# Glycine max LOC100778321 (phosphoglucomutase (alpha-D-glucose-1 6-bisphosphate-dependent)) [I1NGN4]

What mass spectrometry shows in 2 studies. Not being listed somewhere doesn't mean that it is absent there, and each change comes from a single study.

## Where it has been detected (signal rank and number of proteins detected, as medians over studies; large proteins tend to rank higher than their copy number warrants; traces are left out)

* leaf  #1700 of 7200 (1 study)
* tempeh (microbial community with Glycine max)  #640 of 1100 (1 study)
* miso (microbial community with Glycine max)  #680 of 1200 (1 study)